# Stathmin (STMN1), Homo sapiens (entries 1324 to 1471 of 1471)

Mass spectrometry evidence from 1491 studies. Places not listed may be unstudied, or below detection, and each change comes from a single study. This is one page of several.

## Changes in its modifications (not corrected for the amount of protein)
• K9 acetylation (P16949): human HAP1 cells; HDAC3 knockout with catalytically inactive HDAC3 vs wild type: 1.7× lower (n=3)
• K9 acetylation (P16949): human JJN3 multiple myeloma cells; KANSL2 knockout vs wild type: 2× lower (n=4)
• S139 phosphorylation (P16949): human MIA PaCa-2 pancreatic cancer cells; MRTX1257 (24 h) vs DMSO: 3.9× higher (n=4)
• S16 phosphorylation (P16949): human 59M ovarian cancer cells; CT45 siRNA vs control siRNA, carboplatin: 4.9× lower (n=4)
• S16 phosphorylation (P16949): washed blood platelets from healthy adult volunteers; CRP-XL (10 µg/ml, 5 min) vs resting: 3.2× higher (n=5)
• S16 phosphorylation (P16949): FACS-sorted erythroid cells from in vitro differentiation of human CD34+ hematopoietic stem and progenitor cells; orthochromatic stage vs polychromatophilic stage: 4.3× lower (n=4)
• S16 phosphorylation (P16949): human NCI-H358 lung cancer cells; MRTX1257 (24 h) vs DMSO: 1.4× lower (n=4)
• S16 phosphorylation (P16949): human HCT116 cells; Salmonella infection (30 min) vs uninfected: 2.3× higher (n=3)
• S16 phosphorylation (P16949): human HCT116 cells; Salmonella infection for 2 h vs 30 min: 1.8× lower (n=3)
• S16 phosphorylation (P16949): human HepG2 cells; 10% serum (10 min) vs untreated: 1.5× higher (n=4)
• S16 phosphorylation (P16949): human foreskin fibroblast HFF-1 cells; monkeypox virus infection (24 h) vs mock: 1.8× lower (n=5)
• S16 phosphorylation (P16949): human Jurkat T cells; activation for 15 min vs unstimulated: 2.5× higher (n=3)
• S16 phosphorylation (P16949): human Jurkat T cells; activation for 6 h vs unstimulated: 1.9× higher (n=3)
• S16 phosphorylation (P16949): human Jurkat T cells; activation for 18 h vs unstimulated: 1.5× higher (n=3)
• S16 phosphorylation (P16949): human MCF7 breast cancer cells; long-term estrogen-deprived (LTED) vs parental, both serum-starved and unstimulated: 5.4× higher (n=3)
• S16 phosphorylation (P16949): human MCF7 breast cancer cells; long-term estrogen-deprived (LTED) cells in their own estrogen-free medium vs parental cells in normal medium: 4.6× higher (n=3)
• S16 phosphorylation (P16949): human MDA-MB-231 breast cancer cells; 500 nM HSND80 (4 h) vs DMSO: 5.8× lower (n=4)
• S16 phosphorylation (P16949): human OVCAR5 ovarian cancer cells; cisplatin for 24 h vs untreated, V5-CT45 cells: 2.4× higher (n=4)
• S16 phosphorylation (P16949): human OVCAR-8 ovarian cancer cells; brigatinib (2.5 µM, 1 h) vs untreated: 1.6× lower (n=3)
• S16 phosphorylation (P16949): human OVCAR-8 ovarian cancer cells; brigatinib (2.5 µM, 24 h) vs untreated: 1.7× lower (n=3)
• S16 phosphorylation (P16949): human PANC-1 pancreatic carcinoma cells; vvDD-IL2 vaccinia virus infection vs mock: 1.3× lower (n=4)
• S16 phosphorylation (P16949): human retinal pigment epithelial cells; USP7 inhibitor (2 h) vs untreated: 1.8× lower (n=3)
• S16 phosphorylation (P16949): human retinal pigment epithelial cells; USP7 inhibitor (4 h) vs untreated: 2× lower (n=2)
• S16 phosphorylation (P16949): human RPE1 epithelial cells; DYRK1B-SFB overexpression (doxycycline, 36 h) vs DYRK1B control line: 1.7× lower (n=2)
• S16 phosphorylation (P16949): human RPE-1 retinal pigment epithelial cells; DYRK1A(WT)-SFB overexpression vs parental: 2.5× lower (n=4)
• S16 phosphorylation (P16949): human RPE-1 retinal pigment epithelial cells; kinase-dead DYRK1A(K188R)-SFB vs wild-type DYRK1A-SFB overexpression: 2.3× higher (n=4)
• S16 phosphorylation (P16949): differentiated human SGBS adipocytes at day 12 vs human SGBS preadipocytes; differentiated adipocytes (solvent) vs preadipocytes: quantified only in preadipocytes (n=4)
• S16 phosphorylation (P16949): human SH-SY5Y neuroblastoma cells stably expressing TrkB; trametinib pretreatment vs no inhibitor, both stimulated with BDNF for 45 min: 2.1× lower (n=3)
• S16 phosphorylation (P16949): human SH-SY5Y neuroblastoma cells stably expressing TrkB; trametinib plus gefitinib pretreatment vs no inhibitor, both stimulated with BDNF for 45 min: 2.1× lower (n=3)
• S16 phosphorylation (P16949): human skin-derived mast cells cultured from skin; SCF (8 min) vs untreated: 4.7× higher (n=3)
• S16 phosphorylation (P16949): human skin-derived mast cells cultured from skin; SCF (30 min) vs untreated: quantified only in SCF 30 min (n=3)
• S16 phosphorylation (P16949): human skin-derived mast cells cultured from foreskin tissue; SCF (8 min) vs untreated: quantified only in SCF 8 min (n=3)
• S16 phosphorylation (P16949): human skin-derived mast cells cultured from foreskin tissue; SCF (30 min) vs untreated: quantified only in SCF 30 min (n=3)
• S16 phosphorylation (P16949): human pluripotent stem cells differentiating into cerebral organoids; 8 days vs 0 min of differentiation: 1.5× higher (n=4)
• S16 phosphorylation (P16949): human SW-480 colorectal adenocarcinoma cells; LB-100 (4 µM, 12 h) vs untreated: 3.1× higher (n=4)
• S25 phosphorylation (P16949): human 5637 bladder cancer cells; hypoxia and glucose deprivation vs normoxia and glucose-replete: 2.9× lower (n=3)
• S25 phosphorylation (P16949): human 59M ovarian cancer cells; CT45 siRNA vs control siRNA, carboplatin: 21× lower (n=4)
• S25 phosphorylation (P16949): human BE(2)-C MYCN-amplified neuroblastoma cells; MitoQ vs untreated: 3.2× lower (n=3)
• S25 phosphorylation (P16949): human BE(2)-C MYCN-amplified neuroblastoma cells; vincristine vs untreated: 3.5× higher (n=3)
• S25 phosphorylation (P16949): human BL-2 Burkitt lymphoma cells; 30 min anti-IgM stimulation vs unstimulated, both with DMSO solvent: 1.7× higher (n=2)
• S25 phosphorylation (P16949): washed blood platelets from healthy adult volunteers; CRP-XL (10 µg/ml, 5 min) vs resting: 3.2× higher (n=5)
• S25 phosphorylation (P16949): human BT-474 cells; 10% serum (10 min) vs untreated: 2.5× higher (n=4)
• S25 phosphorylation (P16949): human cardiac myocytes (HCM) in culture; 10% serum (10 min) vs untreated: 4.3× higher (n=4)
• S25 phosphorylation (P16949): human DLD-1 cells; 10% serum (10 min) vs untreated: 5× higher (n=4)
• S25 phosphorylation (P16949): human NCI-H358 lung cancer cells; MRTX1257 (24 h) vs DMSO: 1.6× lower (n=4)
• S25 phosphorylation (P16949): human NCI-H358 lung cancer cells; MRTX1257 (72 h) vs DMSO: 1.4× lower (n=4)
• S25 phosphorylation (P16949): human HaCaT cells; 10% serum (10 min) vs untreated: 4.3× higher (n=4)
• S25 phosphorylation (P16949): human HCT116 cells; Salmonella infection (30 min) vs uninfected: 1.5× higher (n=3)
• S25 phosphorylation (P16949): human HCT116 cells; Salmonella infection for 2 h vs 30 min: 1.7× lower (n=3)
• S25 phosphorylation (P16949): human HepG2 cells; 10% serum (10 min) vs untreated: 2.8× higher (n=4)
• S25 phosphorylation (P16949): human foreskin fibroblast HFF-1 cells; monkeypox virus infection (24 h) vs mock: 1.7× lower (n=5)
• S25 phosphorylation (P16949): human HMEC-1 microvascular endothelial cells; cardiac progenitor cell EVs (30 min) vs PBS: 2.5× higher (n=3)
• S25 phosphorylation (P16949): human Jurkat T cells; activation for 15 min vs unstimulated: 5.3× higher (n=3)
• S25 phosphorylation (P16949): human Jurkat T cells; activation for 6 h vs unstimulated: 4.5× higher (n=3)
• S25 phosphorylation (P16949): human Jurkat T cells; activation for 18 h vs unstimulated: 4.4× higher (n=3)
• S25 phosphorylation (P16949): human MCF-7 breast cancer cells; FGF4 (1 h) vs untreated: 4.4× higher (n=3)
• S25 phosphorylation (P16949): human MCF7 breast cancer cells; EGF 5 nM (10 min) vs unstimulated in parental cells: 7.9× higher (n=3)
• S25 phosphorylation (P16949): human MCF7 breast cancer cells; EGF 5 nM (10 min) vs unstimulated in LTED cells: 7.7× higher (n=3)
• S25 phosphorylation (P16949): human MCF7 breast cancer cells; EGF 5 nM (10 min) vs unstimulated in TAMR cells: 7.5× higher (n=3)
• S25 phosphorylation (P16949): human MDA-MB-231 breast cancer cells; 500 nM HSND80 (4 h) vs DMSO: 3× lower (n=4)
• S25 phosphorylation (P16949): human MDA-MB-231 breast cancer cells; 500 nM HSND80 (24 h) vs DMSO: 2.6× lower (n=4)
• S25 phosphorylation (P16949): human MIA PaCa-2 pancreatic cancer cells; MRTX1257 (24 h) vs DMSO: 1.9× lower (n=4)
• S25 phosphorylation (P16949): human MIA PaCa-2 cells; 10% serum (10 min) vs untreated: 2.1× higher (n=4)
• S25 phosphorylation (P16949): human ML-1 cells; 10% serum (10 min) vs untreated: 3.3× higher (n=4)
• S25 phosphorylation (P16949): human MM.1S multiple myeloma cells; z-VAD-FMK added to carfilzomib vs carfilzomib alone: 2× higher (n=3)
• S25 phosphorylation (P16949): human retinal pigment epithelial cells; USP7 inhibitor (2 h) vs untreated: 1.4× higher (n=3)
• S25 phosphorylation (P16949): human retinal pigment epithelial cells; okadaic acid vs untreated: 1.6× higher (n=3)
• S25 phosphorylation (P16949): human RMS559 rhabdomyosarcoma cells (FGFR4 V550L); LY2874455 (100 nM) vs FGF1 (100 ng/ml): 32× lower (n=3)
• S25 phosphorylation (P16949): human RPE1 epithelial cells; DYRK1B-SFB overexpression (doxycycline, 36 h) vs DYRK1B control line: 2.4× lower (n=2)
• S25 phosphorylation (P16949): human RPE-1 retinal pigment epithelial cells; DYRK1A(WT)-SFB overexpression vs parental: 2.4× lower (n=4)
• S25 phosphorylation (P16949): human RPE-1 retinal pigment epithelial cells; kinase-dead DYRK1A(K188R)-SFB vs wild-type DYRK1A-SFB overexpression: 3.5× higher (n=4)
• S25 phosphorylation (P16949): differentiated human SGBS adipocytes at day 12 vs human SGBS preadipocytes; differentiated adipocytes (solvent) vs preadipocytes: quantified only in preadipocytes (n=4)
• S25 phosphorylation (P16949): human SH-SY5Y neuroblastoma cells stably expressing TrkB; BDNF for 45 min vs unstimulated: 3.1× higher (n=3)
• S25 phosphorylation (P16949): human SH-SY5Y neuroblastoma cells stably expressing TrkB; trametinib pretreatment vs no inhibitor, both stimulated with BDNF for 45 min: 3.8× lower (n=3)
• S25 phosphorylation (P16949): human SH-SY5Y neuroblastoma cells stably expressing TrkB; trametinib plus gefitinib pretreatment vs no inhibitor, both stimulated with BDNF for 45 min: 3.7× lower (n=3)
• S25 phosphorylation (P16949): human skin-derived mast cells cultured from skin; SCF (8 min) vs untreated: 35× higher (n=3)
• S25 phosphorylation (P16949): human skin-derived mast cells cultured from skin; SCF (30 min) vs untreated: quantified only in SCF 30 min (n=3)
• S25 phosphorylation (P16949): human skin-derived mast cells cultured from foreskin tissue; SCF (8 min) vs untreated: quantified only in SCF 8 min (n=3)
• S25 phosphorylation (P16949): human skin-derived mast cells cultured from foreskin tissue; SCF (30 min) vs untreated: quantified only in SCF 30 min (n=3)
• S25 phosphorylation (P16949): human SW837 colorectal cancer cells; MRTX1257 (24 h) vs DMSO: 1.4× lower (n=4)
• S25 phosphorylation (P16949): human T24 bladder cancer cells; hypoxia and glucose deprivation vs normoxia and glucose-replete: 6.2× lower (n=3)
• S25 phosphorylation (P16949): CMAS knockout THP-1 macrophages stimulated with LPS; soluble Siglec-9 glycopolypeptide vs vehicle, both with LPS for 5 min: 1.4× higher (n=3)
• S25 phosphorylation (P16949): CMAS knockout THP-1 macrophages stimulated with LPS; lipid-tethered Siglec-9 glycopolypeptide vs vehicle, both with LPS for 5 min: 4.7× higher (n=3)
• S25 phosphorylation (P16949): human WM239a melanoma cells stably expressing BRAF V600E; trametinib (1 µM, 2 h) vs DMSO: 5.2× lower (n=4)
• S28 phosphorylation (P16949): human MIA PaCa-2 cells; 10% serum (10 min) vs untreated: 26× higher (n=4)
• S3 and/or S4 phosphorylation (P16949): human PANC-1 pancreatic carcinoma cells; vvDD-IL2 vaccinia virus infection vs mock: 2.4× higher (n=4)
• S31 phosphorylation (P16949): human HepG2 cells; 10% serum (10 min) vs untreated: 3.8× higher (n=4)
• S31 phosphorylation (P16949): human MDA-MB-231 breast cancer cells; 500 nM HSND80 (24 h) vs DMSO: 2.2× lower (n=4)
• S38 phosphorylation (P16949): human 5637 bladder cancer cells; hypoxia and glucose deprivation vs normoxia and glucose-replete: 2.7× lower (n=3)
• S38 phosphorylation (P16949): human H1975 lung adenocarcinoma cells; osimertinib-resistant AZR3 vs sensitive parental, both treated with 50 nM osimertinib for 1 h: 1.9× lower (n=3)
• S38 phosphorylation (P16949): human H1975 lung adenocarcinoma cells; osimertinib-resistant AZR4 vs sensitive parental, both treated with 50 nM osimertinib for 1 h: 2.4× lower (n=3)
• S38 phosphorylation (P16949): human NCI-H358 lung cancer cells; MRTX1257 (24 h) vs DMSO: 1.4× lower (n=4)
• S38 phosphorylation (P16949): human Jurkat T cells; activation for 18 h vs unstimulated: 1.7× higher (n=3)
• S38 phosphorylation (P16949): human MIA PaCa-2 pancreatic cancer cells; MRTX1257 (24 h) vs DMSO: 2× lower (n=4)
• S38 phosphorylation (P16949): human MM.1S multiple myeloma cells; z-VAD-FMK added to carfilzomib vs carfilzomib alone: 1.8× higher (n=3)
• S38 phosphorylation (P16949): human OE19 oesophageal adenocarcinoma cells; lapatinib (24 h) vs DMSO: 2× lower (n=3)
• S38 phosphorylation (P16949): human OVCAR5 ovarian cancer cells; cisplatin for 24 h vs untreated, V5 control cells: 2.7× lower (n=4)
• S38 phosphorylation (P16949): human OVCAR5 ovarian cancer cells; cisplatin for 24 h vs untreated, V5-CT45 cells: 2.5× lower (n=4)
• S38 phosphorylation (P16949): human retinal pigment epithelial cells; okadaic acid vs untreated: 1.3× lower (n=3)
• S38 phosphorylation (P16949): human RPE1 epithelial cells; DYRK1B-SFB overexpression (doxycycline, 36 h) vs DYRK1B control line: 3.6× lower (n=2)
• S38 phosphorylation (P16949): human RPE-1 retinal pigment epithelial cells; DYRK1A(WT)-SFB overexpression vs parental: 2.8× lower (n=4)
• S38 phosphorylation (P16949): human RPE-1 retinal pigment epithelial cells; kinase-dead DYRK1A(K188R)-SFB vs wild-type DYRK1A-SFB overexpression: 4.2× higher (n=4)
• S38 phosphorylation (P16949): differentiated human SGBS adipocytes at day 12 vs human SGBS preadipocytes; differentiated adipocytes (solvent) vs preadipocytes: 21× lower (n=4)
• S38 phosphorylation (P16949): human skin-derived mast cells cultured from skin; SCF (8 min) vs untreated: 2.3× higher (n=3)
• S38 phosphorylation (P16949): human skin-derived mast cells cultured from skin; SCF (30 min) vs untreated: 5.6× higher (n=3)
• S38 phosphorylation (P16949): human skin-derived mast cells cultured from foreskin tissue; SCF (8 min) vs untreated: 2.3× higher (n=3)
• S38 phosphorylation (P16949): human skin-derived mast cells cultured from foreskin tissue; SCF (30 min) vs untreated: 5.6× higher (n=3)
• S38 phosphorylation (P16949): human SW-480 colorectal adenocarcinoma cells; LB-100 (4 µM, 12 h) vs untreated: 1.7× higher (n=4)
• S38 phosphorylation (P16949): human T24 bladder cancer cells; hypoxia and glucose deprivation vs normoxia and glucose-replete: 2.5× lower (n=3)
• S38 phosphorylation (P16949): CMAS knockout THP-1 macrophages stimulated with LPS; lipid-tethered Siglec-9 glycopolypeptide vs vehicle, both with LPS for 5 min: 3.7× higher (n=3)
• S38 phosphorylation (P16949): human U251 glioblastoma cells; 10 µM ALGERNON (72 h) vs untreated: 1.9× higher (n=4)
• S4 phosphorylation (P16949): human RPE1 epithelial cells; DYRK1B-SFB overexpression (doxycycline, 36 h) vs DYRK1B control line: 2.1× higher (n=2)
• S4 phosphorylation (P16949): human RPE-1 retinal pigment epithelial cells; DYRK1A(WT)-SFB overexpression vs parental: 2.1× lower (n=4)
• S4 phosphorylation (P16949): human RPE-1 retinal pigment epithelial cells; kinase-dead DYRK1A(K188R)-SFB vs wild-type DYRK1A-SFB overexpression: 1.8× higher (n=4)
• S46 phosphorylation (P16949): human BL-2 Burkitt lymphoma cells; 30 min anti-IgM stimulation vs unstimulated, both with DMSO solvent: 2.3× higher (n=2)
• S46 phosphorylation (P16949): human HCT116 cells; Salmonella infection (30 min) vs uninfected: 2.1× higher (n=3)
• S46 phosphorylation (P16949): human HCT116 cells; Salmonella infection (2 h) vs uninfected: 1.6× higher (n=3)
• S46 phosphorylation (P16949): human HEK293 cells; 14H SGK inhibitor vs DMSO, both with IGF1: 2.3× higher (n=3)
• S46 phosphorylation (P16949): human MCF7 breast cancer cells; tamoxifen-resistant (TAMR) vs parental, both serum-starved and unstimulated: 3.5× higher (n=3)
• S46 phosphorylation (P16949): human MCF7 breast cancer cells; long-term estrogen-deprived (LTED) cells in their own estrogen-free medium vs parental cells in normal medium: 4.8× higher (n=3)
• S46 phosphorylation (P16949): human ML-1 cells; 10% serum (10 min) vs untreated: 1.5× lower (n=4)
• S46 phosphorylation (P16949): human RPE-1 retinal pigment epithelial cells; DYRK1A(WT)-SFB overexpression vs parental: 1.8× lower (n=4)
• S46 phosphorylation (P16949): human RPE-1 retinal pigment epithelial cells; kinase-dead DYRK1A(K188R)-SFB vs wild-type DYRK1A-SFB overexpression: 1.7× higher (n=4)
• S46 phosphorylation (P16949): human pluripotent stem cells differentiating into cerebral organoids; 4 days vs 0 min of differentiation: 1.8× higher (n=4)
• S46 phosphorylation (P16949): human pluripotent stem cells differentiating into cerebral organoids; 8 days vs 0 min of differentiation: 5.8× higher (n=4)
• S46 phosphorylation (P16949): human U251 glioblastoma cells; 10 µM L41 (72 h) vs untreated: 1.9× higher (n=4)
• S63 phosphorylation (P16949): human BE(2)-C MYCN-amplified neuroblastoma cells; MitoQ vs untreated: 3.6× lower (n=3)
• S63 phosphorylation (P16949): human BE(2)-C MYCN-amplified neuroblastoma cells; vincristine vs untreated: 2.7× higher (n=3)
• S63 phosphorylation (P16949): washed blood platelets from healthy adult volunteers; CRP-XL (10 µg/ml, 5 min) vs resting: 2.1× higher (n=5)
• S63 phosphorylation (P16949): FACS-sorted erythroid cells from in vitro differentiation of human CD34+ hematopoietic stem and progenitor cells; orthochromatic stage vs polychromatophilic stage: 3.8× lower (n=4)
• S63 phosphorylation (P16949): human HCT116 cells; Salmonella infection (30 min) vs uninfected: 1.8× higher (n=3)
• S63 phosphorylation (P16949): human HCT116 cells; Salmonella infection for 2 h vs 30 min: 2.2× lower (n=3)
• S63 phosphorylation (P16949): human HMEC-1 microvascular endothelial cells; cardiac progenitor cell EVs (30 min) vs PBS: 2.2× higher (n=3)
• S63 phosphorylation (P16949): human MIA PaCa-2 pancreatic cancer cells; MRTX1257 (24 h) vs DMSO: 1.6× lower (n=4)
• S63 phosphorylation (P16949): human MM.1S multiple myeloma cells; z-VAD-FMK added to carfilzomib vs carfilzomib alone: 3.3× higher (n=3)
• S63 phosphorylation (P16949): human OVCAR5 ovarian cancer cells; cisplatin for 24 h vs untreated, V5-CT45 cells: 2.5× lower (n=4)
• S63 phosphorylation (P16949): human PANC-1 pancreatic carcinoma cells; vvDD-IL2 vaccinia virus infection vs mock: 1.9× lower (n=4)
• S63 phosphorylation (P16949): human retinal pigment epithelial cells; okadaic acid vs untreated: 1.6× higher (n=3)
• S63 phosphorylation (P16949): human RPE1 epithelial cells; DYRK1B-SFB overexpression (doxycycline, 36 h) vs DYRK1B control line: 1.4× lower (n=2)
• S63 phosphorylation (P16949): human skin-derived mast cells cultured from skin; SCF (8 min) vs untreated: 3.1× higher (n=3)
• S63 phosphorylation (P16949): human skin-derived mast cells cultured from skin; SCF (30 min) vs untreated: 8.1× higher (n=3)
• S63 phosphorylation (P16949): human skin-derived mast cells cultured from foreskin tissue; SCF (8 min) vs untreated: 3.6× higher (n=3)
• S63 phosphorylation (P16949): human skin-derived mast cells cultured from foreskin tissue; SCF (30 min) vs untreated: 8.1× higher (n=3)
• S63 phosphorylation (P16949): human SW-480 colorectal adenocarcinoma cells; LB-100 (4 µM, 12 h) vs untreated: 2× higher (n=4)
• S63 phosphorylation (P16949): human SW837 colorectal cancer cells; MRTX1257 (72 h) vs DMSO: 3.3× lower (n=4)
• S63 phosphorylation (P16949): CMAS knockout THP-1 macrophages stimulated with LPS; lipid-tethered Siglec-9 glycopolypeptide vs vehicle, both with LPS for 5 min: 1.6× higher (n=3)
• T146 phosphorylation (P16949): human retinal pigment epithelial cells; okadaic acid vs untreated: 7.6× higher (n=3)
• T146 phosphorylation (P16949): human pluripotent stem cells differentiating into cerebral organoids; 4 days vs 0 min of differentiation: 1.3× higher (n=4)